# Oryctolagus cuniculus USO1 (General vesicular transport factor p115)

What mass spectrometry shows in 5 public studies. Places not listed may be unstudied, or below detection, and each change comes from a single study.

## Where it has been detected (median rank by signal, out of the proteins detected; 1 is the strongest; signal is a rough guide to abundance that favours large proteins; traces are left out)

  heart left ventricle; #530 of 4300 (1 study)
  liver; #430 of 800 (2 studies, 420 to 440)
  liver (Oryctolagus cuniculus with Rabbit haemorrhagic disease virus); #640 of 1200 (1 study)

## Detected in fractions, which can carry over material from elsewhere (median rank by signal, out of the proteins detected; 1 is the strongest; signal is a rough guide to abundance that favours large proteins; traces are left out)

  brain, extracellular vesicles; #360 of 1600 (1 study)